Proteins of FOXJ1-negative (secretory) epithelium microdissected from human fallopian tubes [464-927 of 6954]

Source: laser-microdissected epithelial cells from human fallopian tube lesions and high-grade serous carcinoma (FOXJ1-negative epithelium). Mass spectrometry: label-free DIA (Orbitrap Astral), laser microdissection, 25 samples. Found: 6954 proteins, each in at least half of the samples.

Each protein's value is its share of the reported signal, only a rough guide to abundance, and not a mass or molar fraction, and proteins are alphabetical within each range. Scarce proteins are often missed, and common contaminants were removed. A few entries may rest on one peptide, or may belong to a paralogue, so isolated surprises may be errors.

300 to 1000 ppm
Acetyl-CoA acetyltransferase, mitochondrial (ACAT1); Activator of 90 kDa heat shock protein ATPase homolog 1 (AHSA1); CD166 antigen (ALCAM); 4-trimethylaminobutyraldehyde dehydrogenase (ALDH9A1); Adipocyte plasma membrane-associated protein (APMAP); Apolipoprotein C-III (APOC3); ADP-ribosylation factor 3 (ARF3/ARF1); Actin-related protein 2/3 complex subunit 5 (ARPC5); Bifunctional purine biosynthesis protein ATIC (ATIC); ATP synthase F(0) complex subunit g, mitochondrial (ATP5MG); ATP synthase peripheral stalk subunit d, mitochondrial (ATP5PD); Bcl-2-associated transcription factor 1 (BCLAF1); Biliverdin reductase A (BLVRA); Uncharacterized bromodomain-containing protein 10 (BRD10); Mitotic checkpoint protein BUB3 (BUB3); Complement component 1 Q subcomponent-binding protein, mitochondrial (C1QBP); Carbonyl reductase [NADPH] 1 (CBR1).
T-complex protein 1 subunit delta (CCT4); Cytoskeleton-associated protein 4 (CKAP4); Coatomer subunit beta (COPB1); Cullin-1 (CUL1); NADH-cytochrome b5 reductase 3 (CYB5R3); DNA damage-binding protein 1 (DDB1); ATP-dependent RNA helicase DDX1 (DDX1); Dihydropyrimidinase-related protein 2 (DPYSL2); Dihydropyrimidinase-related protein 3 (DPYSL3); Enoyl-CoA delta isomerase 1, mitochondrial (ECI1); 116 kDa U5 small nuclear ribonucleoprotein component (EFTUD2); Eukaryotic translation initiation factor 3 subunit C (EIF3C); Eukaryotic initiation factor 4A-II (EIF4A2); Endoplasmic reticulum-Golgi intermediate compartment protein 1 (ERGIC1); Erlin-2 (ERLIN2); S-formylglutathione hydrolase (ESD); Filamin-C (FLNC).
Ferritin heavy chain (FTH1); Galactose mutarotase (GALM); Trifunctional enzyme subunit alpha, mitochondrial (HADHA); Peroxisomal multifunctional enzyme type 2 (HSD17B4); Heat shock 70 kDa protein 4 (HSPA4); E3 ubiquitin-protein ligase HUWE1 (HUWE1); Hypoxia up-regulated protein 1 (HYOU1); Isocitrate dehydrogenase [NAD] subunit alpha, mitochondrial (IDH3A); Integrin beta-4 (ITGB4); Isovaleryl-CoA dehydrogenase, mitochondrial (IVD); Glutathione S-transferase LANCL1 (LANCL1); Leukotriene A-4 hydrolase (LTA4H); Amine oxidase [flavin-containing] B (MAOB); Methionine adenosyltransferase 2 subunit beta (MAT2B); C-1-tetrahydrofolate synthase, cytoplasmic (MTHFD1); Myotrophin (MTPN); Myoferlin (MYOF).
Asparagine--tRNA ligase, cytoplasmic (NARS1); Na(+)/H(+) exchange regulatory cofactor NHE-RF1 (NHERF1); Cleavage and polyadenylation specificity factor subunit 5 (NUDT21); Pyruvate dehydrogenase E1 component subunit alpha, somatic form, mitochondrial (PDHA1); Pyridoxal kinase (PDXK); Inorganic pyrophosphatase 2, mitochondrial (PPA2); Peroxiredoxin-2 (PRDX2); Proteasome subunit alpha type-2 (PSMA2); Proteasome subunit alpha type-3 (PSMA3); Proteasome subunit alpha type-4 (PSMA4); Proteasome subunit alpha type-5 (PSMA5); 26S proteasome non-ATPase regulatory subunit 3 (PSMD3); 26S proteasome non-ATPase regulatory subunit 5 (PSMD5); Prostaglandin G/H synthase 1 (PTGS1); Transcriptional activator protein Pur-alpha (PURA); Ras-related protein Rab-5C (RAB5C); Ras-related protein Rab-6A (RAB6A).
Ras-related protein Rap-1b (RAP1B); Large ribosomal subunit protein eL20 (RPL18A); Small ribosomal subunit protein eS17 (RPS17); Ribosomal protein eS27-like (RPS27L); Small ribosomal subunit protein eS1 (RPS3A); Small ribosomal subunit protein uS7 (RPS5); Ribosome-binding protein 1 (RRBP1); Succinate dehydrogenase [ubiquinone] iron-sulfur subunit, mitochondrial (SDHB); Septin-9 (SEPTIN9); Alpha-1-antitrypsin (SERPINA1); Mitochondria-eating protein (SPATA18); Succinate--CoA ligase [GDP-forming] subunit beta, mitochondrial (SUCLG2); Nucleolar transcription factor 1 (UBTF); UTP--glucose-1-phosphate uridylyltransferase (UGP2); Cytochrome b-c1 complex subunit Rieske, mitochondrial (UQCRFS1); Vesicle-associated membrane protein-associated protein B/C (VAPB); Vacuolar protein sorting-associated protein 4B (VPS4B).
von Willebrand factor A domain-containing protein 5A (VWA5A); 5'-3' exoribonuclease 2 (XRN2).

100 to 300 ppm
Alanine--tRNA ligase, cytoplasmic (AARS1); sn-1-specific diacylglycerol lipase ABHD11 (ABHD11); Very long-chain specific acyl-CoA dehydrogenase, mitochondrial (ACADVL); ATP-citrate synthase (ACLY); Actin, alpha skeletal muscle (ACTA1); Beta-actin-like protein 2 (ACTBL2); Actin, gamma-enteric smooth muscle (ACTG2); Alpha-actinin-1 (ACTN1); Beta-centractin (ACTR1B); Alpha-adducin (ADD1); Gamma-adducin (ADD3); Afadin (AFDN); Mitochondrial inner membrane m-AAA protease component AFG3L2 (AFG3L2); Glycogen debranching enzyme (AGL); Adenylate kinase 4, mitochondrial (AK4); Aldo-keto reductase family 1 member D1 (AKR1D1); Retinal dehydrogenase 2 (ALDH1A2); Aldehyde dehydrogenase X, mitochondrial (ALDH1B1); Aldehyde dehydrogenase family 3 member B1 (ALDH3B1); Acidic leucine-rich nuclear phosphoprotein 32 family member E (ANP32E).
Annexin A7 (ANXA7); AP-2 complex subunit beta (AP2B1); AP-2 complex subunit sigma (AP2S1); Apolipoprotein A-I (APOA1); Coatomer subunit delta (ARCN1); ADP-ribosylation factor 6 (ARF6); ADP-ribosylation factor-like protein 8B (ARL8B); Actin-related protein 2/3 complex subunit 2 (ARPC2); Actin-related protein 2/3 complex subunit 5-like protein (ARPC5L); ATP synthase F(0) complex subunit f, mitochondrial (ATP5MF); ATP synthase peripheral stalk subunit b, mitochondrial (ATP5PB); V-type proton ATPase subunit d 1 (ATP6V0D1); BPTF-associated chromatin complex component 1 (BACC1); B-cell receptor-associated protein 31 (BCAP31); Pre-mRNA-splicing factor SPF27 (BCAS2); Complement C3 (C3); Voltage-dependent calcium channel gamma-6 subunit (CACNG6); Calcyclin-binding protein (CACYBP); Cell adhesion molecule 1 (CADM1); Calcium/calmodulin-dependent protein kinase type II subunit delta (CAMK2D).
Catalase (CAT); Chromobox protein homolog 3 (CBX3); Coiled-coil domain-containing protein 6 (CCDC6); CD44 antigen (CD44); HLA class II histocompatibility antigen gamma chain (CD74); Cell division cycle 5-like protein (CDC5L); Parafibromin (CDC73); MICOS complex subunit MIC19 (CHCHD3); Chromodomain-helicase-DNA-binding protein 4 (CHD4); Cold-inducible RNA-binding protein (CIRBP); Clusterin (CLU); N-acylneuraminate cytidylyltransferase (CMAS); Calponin-3 (CNN3); 2',3'-cyclic-nucleotide 3'-phosphodiesterase (CNP); Bifunctional coenzyme A synthase (COASY); Collagen alpha-2(I) chain (COL1A2); Collagen alpha-2(IV) chain (COL4A2); Collagen alpha-2(VI) chain (COL6A2); Collagen alpha-3(VI) chain (COL6A3); Coatomer subunit beta' (COPB2).
COP9 signalosome complex subunit 4 (COPS4); Coronin-1A (CORO1A); Cytochrome c oxidase subunit 4 isoform 1, mitochondrial (COX4I1); Copine-1 (CPNE1); Cleavage and polyadenylation specificity factor subunit 6 (CPSF6); Cleavage and polyadenylation specificity factor subunit 7 (CPSF7); Cellular retinoic acid-binding protein 2 (CRABP2); Rootletin (CROCC); Ciliary rootlet coiled-coil protein 2 (CROCC2); Lambda-crystallin homolog (CRYL1); Casein kinase II subunit alpha (CSNK2A1); C-terminal-binding protein 2 (CTBP2); Catenin beta-1 (CTNNB1); Cytochrome b5 type B (CYB5B); Cytochrome c1, heme protein, mitochondrial (CYC1); Cytoplasmic FMR1-interacting protein 1 (CYFIP1); CYFIP-related Rac1 interactor B (CYRIB); Dolichyl-diphosphooligosaccharide--protein glycosyltransferase subunit DAD1 (DAD1); Aspartate--tRNA ligase, cytoplasmic (DARS1); Dynactin subunit 1 (DCTN1).
Dynactin subunit 2 (DCTN2); L-xylulose reductase (DCXR); DDRGK domain-containing protein 1 (DDRGK1); D-dopachrome decarboxylase (DDT); ATP-dependent RNA helicase DDX3X (DDX3X); ATP-dependent RNA helicase DDX42 (DDX42); Probable ATP-dependent RNA helicase DDX5 (DDX5); Probable ATP-dependent RNA helicase DDX6 (DDX6); Protein DEK (DEK); Diablo IAP-binding mitochondrial protein (DIABLO); Dynamin-2 (DNM2); Dipeptidyl peptidase 2 (DPP7); Cytoplasmic dynein 1 light intermediate chain 2 (DYNC1LI2); Delta(3,5)-Delta(2,4)-dienoyl-CoA isomerase, mitochondrial (ECH1); Eukaryotic translation initiation factor 1b (EIF1B/EIF1); Eukaryotic translation initiation factor 2 subunit 1 (EIF2S1); Eukaryotic translation initiation factor 3 subunit A (EIF3A); Eukaryotic translation initiation factor 3 subunit B (EIF3B); Eukaryotic translation initiation factor 3 subunit D (EIF3D); Eukaryotic translation initiation factor 3 subunit F (EIF3F).
Eukaryotic translation initiation factor 3 subunit G (EIF3G); Eukaryotic translation initiation factor 3 subunit H (EIF3H); Eukaryotic translation initiation factor 3 subunit K (EIF3K); Eukaryotic translation initiation factor 5 (EIF5); Eukaryotic translation initiation factor 5A-1 (EIF5A); Emerin (EMD); Echinoderm microtubule-associated protein-like 2 (EML2); Epithelial cell adhesion molecule (EPCAM); Bifunctional epoxide hydrolase 2 (EPHX2); Epiplakin (EPPK1); Bifunctional glutamate/proline--tRNA ligase (EPRS1); Endoplasmic reticulum resident protein 44 (ERP44); Epithelial splicing regulatory protein 1 (ESRP1); Eukaryotic peptide chain release factor subunit 1 (ETF1); Fumarylacetoacetase (FAH); NADPH:adrenodoxin oxidoreductase, mitochondrial (FDXR); Fumarate hydratase, mitochondrial (FH); Flotillin-1 (FLOT1); Flotillin-2 (FLOT2); Fascin (FSCN1).
RNA-binding protein FXR1 (FXR1); Trifunctional purine biosynthetic protein adenosine-3 (GART); 1,4-alpha-glucan-branching enzyme (GBE1); Grancalcin (GCA); Stalled ribosome sensor GCN1 (GCN1); Rab GDP dissociation inhibitor alpha (GDI1); Mannose-1-phosphate guanylyltransferase catalytic subunit beta (GMPPB); Guanine nucleotide-binding protein G(s) subunit alpha isoforms XLas (GNAS); Guanine nucleotide-binding protein-like 1 (GNL1); Golgin subfamily B member 1 (GOLGB1); Glyoxylate reductase/hydroxypyruvate reductase (GRHPR); Gelsolin (GSN); General transcription factor II-I (GTF2I); 3-hydroxyisobutyrate dehydrogenase, mitochondrial (HIBADH); 3-hydroxyisobutyryl-CoA hydrolase, mitochondrial (HIBCH); Adenosine 5'-monophosphoramidase HINT2 (HINT2); Hexokinase-1 (HK1); HLA class II histocompatibility antigen, DR alpha chain (HLA-DRA); HLA class II histocompatibility antigen, DRB1 beta chain (HLA-DRB1); High mobility group protein B3 (HMGB3).
Heterogeneous nuclear ribonucleoprotein A0 (HNRNPA0); Heterogeneous nuclear ribonucleoprotein F (HNRNPF); Heterogeneous nuclear ribonucleoprotein H (HNRNPH1); Heterogeneous nuclear ribonucleoprotein H2 (HNRNPH2); Very-long-chain 3-oxoacyl-CoA reductase (HSD17B12); Heat shock-related 70 kDa protein 2 (HSPA2); Basement membrane-specific heparan sulfate proteoglycan core protein (HSPG2); Isoleucine--tRNA ligase, mitochondrial (IARS2); Isocitrate dehydrogenase [NADP], mitochondrial (IDH2); Intraflagellar transport protein 122 homolog (IFT122); Immunoglobulin heavy constant alpha 1 (IGHA1); Immunoglobulin heavy constant gamma 2 (IGHG2); Immunoglobulin kappa constant (IGKC); L-amino-acid oxidase (IL4I1); MICOS complex subunit MIC60 (IMMT); Inositol monophosphatase 1 (IMPA1); IST1 homolog (IST1); Inositol-3-phosphate synthase 1 (ISYNA1); Integrin alpha-3 (ITGA3); Jupiter microtubule associated homolog 2 (JPT2).
Importin subunit beta-1 (KPNB1); Cytosol aminopeptidase (LAP3); Leucine--tRNA ligase, cytoplasmic (LARS1); Galectin-3 (LGALS3); Galectin-9B (LGALS9B/LGALS9C); Protein lin-7 homolog C (LIN7C); U6 snRNA-associated Sm-like protein LSm6 (LSM6); Lumican (LUM); Lysozyme C (LYZ); Protein mago nashi homolog (MAGOH/MAGOHB); Dolichyl-diphosphooligosaccharide--protein glycosyltransferase subunit MAGT1 (MAGT1); Protein MAL2 (MAL2); Amine oxidase [flavin-containing] A (MAOA); Microtubule-associated protein RP/EB family member 1 (MAPRE1); S-adenosylmethionine synthase isoform type-2 (MAT2A); Matrin-3 (MATR3); Methyl-CpG-binding protein 2 (MECP2); MOB kinase activator 1B (MOB1B/MOB1A); Mannosyl-oligosaccharide glucosidase (MOGS); Large ribosomal subunit protein bL12m (MRPL12).
RNA-binding protein Musashi homolog 2 (MSI2); ATP synthase F(0) complex subunit a (MT-ATP6); Mitochondrial carrier homolog 2 (MTCH2); Myelin expression factor 2 (MYEF2); Myosin light chain 1/3, skeletal muscle isoform (MYL1); Nascent polypeptide-associated complex subunit alpha, muscle-specific form (NACA); N-acetyl-D-glucosamine kinase (NAGK); Nicotinamide phosphoribosyltransferase (NAMPT); Nucleosome assembly protein 1-like 4 (NAP1L4); Nuclear autoantigenic sperm protein (NASP); NAD(P)H-hydrate epimerase (NAXE); Neurocalcin-delta (NCALD); NADH dehydrogenase [ubiquinone] 1 alpha subcomplex subunit 10, mitochondrial (NDUFA10); NADH dehydrogenase [ubiquinone] 1 beta subcomplex subunit 10 (NDUFB10); NADH dehydrogenase [ubiquinone] 1 beta subcomplex subunit 4 (NDUFB4); NADH dehydrogenase [ubiquinone] 1 beta subcomplex subunit 9 (NDUFB9); NADH-ubiquinone oxidoreductase 75 kDa subunit, mitochondrial (NDUFS1); NADH dehydrogenase [ubiquinone] iron-sulfur protein 3, mitochondrial (NDUFS3); Ubiquitin-like protein NEDD8 (NEDD8); Nuclear factor 1 C-type (NFIC).
Protein Niban 2 (NIBAN2); Omega-amidase NIT2 (NIT2); NAD(P) transhydrogenase, mitochondrial (NNT); 28S rRNA (cytosine(4447)-C(5))-methyltransferase (NOP2); Puromycin-sensitive aminopeptidase (NPEPPS); GTPase NRas (NRAS); Vesicle-fusing ATPase (NSF); Nuclear ubiquitous casein and cyclin-dependent kinase substrate 1 (NUCKS1); Nuclear migration protein nudC (NUDC); Nuclear mitotic apparatus protein 1 (NUMA1); Nuclear pore complex protein Nup205 (NUP205); Nuclear pore complex protein Nup93 (NUP93); Nuclear transport factor 2 (NUTF2); 2-oxoglutarate dehydrogenase complex component E1 (OGDH); Mimecan (OGN); Obg-like ATPase 1 (OLA1); Oxysterol-binding protein 1 (OSBP); Oviduct-specific glycoprotein (OVGP1); Polyadenylate-binding protein 4 (PABPC4); Bifunctional phosphoribosylaminoimidazole carboxylase/phosphoribosylaminoimidazole succinocarboxamide synthetase (PAICS).
Propionyl-CoA carboxylase alpha chain, mitochondrial (PCCA); Propionyl-CoA carboxylase beta chain, mitochondrial (PCCB); Choline-phosphate cytidylyltransferase A (PCYT1A); Pyruvate dehydrogenase E1 component subunit beta, mitochondrial (PDHB); Peflin (PEF1); ATP-dependent 6-phosphofructokinase, liver type (PFKL); ATP-dependent 6-phosphofructokinase, platelet type (PFKP); 6-phosphogluconate dehydrogenase, decarboxylating (PGD); Phosphopentomutase (PGM2); Plakophilin-3 (PKP3); Protein PML (PML); Pinin (PNN); NADPH--cytochrome P450 reductase (POR); Peroxiredoxin-4 (PRDX4); cAMP-dependent protein kinase type I-alpha regulatory subunit (PRKAR1A); Protein arginine N-methyltransferase 1 (PRMT1); Pre-mRNA-processing factor 6 (PRPF6); Pre-mRNA-processing-splicing factor 8 (PRPF8); Proteasome subunit beta type-3 (PSMB3); Proteasome subunit beta type-9 (PSMB9).
26S proteasome regulatory subunit 7 (PSMC2); 26S proteasome regulatory subunit 6B (PSMC4); 26S proteasome regulatory subunit 8 (PSMC5); 26S proteasome non-ATPase regulatory subunit 14 (PSMD14); 26S proteasome non-ATPase regulatory subunit 2 (PSMD2); Proteasome activator complex subunit 2 (PSME2); Prostaglandin E synthase 3 (PTGES3); Prostaglandin reductase 2 (PTGR2); Poly(U)-binding-splicing factor PUF60 (PUF60); Glycogen phosphorylase, brain form (PYGB); Glutamine--tRNA ligase (QARS1); Ras-related protein Rab-10 (RAB10); Ras-related protein Rab-11B (RAB11B); Ras-related protein Rab-14 (RAB14); Ras-related protein Rab-1A (RAB1A); Ras-related protein Rab-28 (RAB28); Ras-related protein Rab-2A (RAB2A); DNA repair protein RAD50 (RAD50); Ras-related protein Ral-B (RALB); Ran-binding protein 3 (RANBP3).
Arginine--tRNA ligase, cytoplasmic (RARS1); Histone-binding protein RBBP4 (RBBP4); RNA-binding protein 25 (RBM25); RNA-binding protein 39 (RBM39); RNA-binding protein 4 (RBM4); RNA-binding protein 47 (RBM47); RNA-binding protein 8A (RBM8A); Regulator of chromosome condensation (RCC1); Reticulocalbin-1 (RCN1); Reticulocalbin-2 (RCN2); Receptor expression-enhancing protein 5 (REEP5); Regulator of microtubule dynamics protein 3 (RMDN3); Ribonuclease T2 (RNASET2); RNA-binding protein with serine-rich domain 1 (RNPS1); Replication protein A 70 kDa DNA-binding subunit (RPA1); Large ribosomal subunit protein uL22 (RPL17); Large ribosomal subunit protein uL14 (RPL23); Large ribosomal subunit protein eL29 (RPL29); Large ribosomal subunit protein uL3 (RPL3); Large ribosomal subunit protein eL31 (RPL31).
Large ribosomal subunit protein eL33 (RPL35A); Large ribosomal subunit protein eL39 (RPL39/RPL39P5); Large ribosomal subunit protein uL2 (RPL8); Dolichyl-diphosphooligosaccharide--protein glycosyltransferase subunit 2 (RPN2); Small ribosomal subunit protein uS12 (RPS23); Small ribosomal subunit protein eS24 (RPS24); Small ribosomal subunit protein eS27 (RPS27); Ribosomal L1 domain-containing protein 1 (RSL1D1); RNA transcription, translation and transport factor protein (RTRAF); Scaffold attachment factor B2 (SAFB2); Sorting and assembly machinery component 50 homolog (SAMM50); Small COPII coat GTPase SAR1A (SAR1A); Saccharopine dehydrogenase-like oxidoreductase (SCCPDH); Protein scribble homolog (SCRIB); Signal peptidase complex catalytic subunit SEC11A (SEC11A); Vesicle-trafficking protein SEC22b (SEC22B); Protein transport protein Sec24C (SEC24C); Protein transport protein Sec61 subunit beta (SEC61B); Septin-2 (SEPTIN2); Septin-7 (SEPTIN7).
Splicing factor 1 (SF1); Splicing factor 3A subunit 1 (SF3A1); Splicing factor 3A subunit 3 (SF3A3); Splicing factor 3B subunit 1 (SF3B1); 14-3-3 protein sigma (SFN); Sideroflexin-1 (SFXN1); S-phase kinase-associated protein 1 (SKP1); Tricarboxylate transport protein, mitochondrial (SLC25A1); Electrogenic aspartate/glutamate antiporter SLC25A13, mitochondrial (SLC25A13); ADP/ATP translocase 1 (SLC25A4); Long-chain fatty acid transport protein 1 (SLC27A1); Schlafen family member 5 (SLFN5); SRA stem-loop-interacting RNA-binding protein, mitochondrial (SLIRP); SWI/SNF-related matrix-associated actin-dependent regulator of chromatin subfamily B member 1 (SMARCB1); WD40 repeat-containing protein SMU1 (SMU1); Gamma-synuclein (SNCG); U5 small nuclear ribonucleoprotein 40 kDa protein (SNRNP40); U1 small nuclear ribonucleoprotein A (SNRPA); U2 small nuclear ribonucleoprotein A' (SNRPA1); Small nuclear ribonucleoprotein Sm D1 (SNRPD1).
Sorbitol dehydrogenase (SORD); Signal peptidase complex subunit 1 (SPCS1); Sepiapterin reductase (SPR); Sulfide:quinone oxidoreductase, mitochondrial (SQOR); Serrate RNA effector molecule homolog (SRRT); Single-stranded DNA-binding protein, mitochondrial (SSBP1); Signal transducer and activator of transcription 3 (STAT3); Stimulator of interferon genes protein (STING1); Stomatin-like protein 2, mitochondrial (STOML2); Dolichyl-diphosphooligosaccharide--protein glycosyltransferase subunit STT3A (STT3A); Dolichyl-diphosphooligosaccharide--protein glycosyltransferase subunit STT3B (STT3B); Small ubiquitin-related modifier 1 (SUMO1); FACT complex subunit SPT16 (SUPT16H); TAR DNA-binding protein 43 (TARDBP); Tubulin-specific chaperone A (TBCA); Transcription elongation regulator 1 (TCERG1); Transcription factor A, mitochondrial (TFAM); THO complex subunit 2 (THOC2); Thyroid hormone receptor-associated protein 3 (THRAP3); THUMP domain-containing protein 1 (THUMPD1).
Nucleolysin TIAR (TIAL1); Talin-1 (TLN1); Transmembrane emp24 domain-containing protein 1 (TMED1); Transmembrane emp24 domain-containing protein 10 (TMED10); Transmembrane emp24 domain-containing protein 4 (TMED4); Transmembrane protein 231 (TMEM231); Transmembrane protein 43 (TMEM43); Thioredoxin-related transmembrane protein 1 (TMX1); Mitochondrial import receptor subunit TOM22 homolog (TOMM22); Mitochondrial import receptor subunit TOM34 (TOMM34); Torsin-1A-interacting protein 1 (TOR1AIP1); Nucleoprotein TPR (TPR); Transformer-2 protein homolog alpha (TRA2A); Testis-specific gene 10 protein (TSGA10); Thiosulfate:glutathione sulfurtransferase (TSTD1); Tubulin gamma-1 chain (TUBG1); Thioredoxin domain-containing protein 17 (TXNDC17); Thioredoxin-like protein 1 (TXNL1); Thioredoxin reductase 1, cytoplasmic (TXNRD1); Ubiquitin-conjugating enzyme E2 D3 (UBE2D3).
NEDD8-conjugating enzyme Ubc12 (UBE2M); Ubiquitin-conjugating enzyme E2 N (UBE2N); E3 UFM1-protein ligase 1 (UFL1); Ubiquitin-fold modifier 1 (UFM1); UDP-glucose 6-dehydrogenase (UGDH); Regulator of nonsense transcripts 1 (UPF1); Cytochrome b-c1 complex subunit 1, mitochondrial (UQCRC1); Cytochrome b-c1 complex subunit 2, mitochondrial (UQCRC2); Ubiquitin carboxyl-terminal hydrolase 5 (USP5); Valine--tRNA ligase (VARS1); WW domain-binding protein 2 (WBP2); Exportin-1 (XPO1); Y-box-binding protein 1 (YBX1); 14-3-3 protein gamma (YWHAG); 14-3-3 protein eta (YWHAH); 14-3-3 protein theta (YWHAQ); Zyxin (ZYX).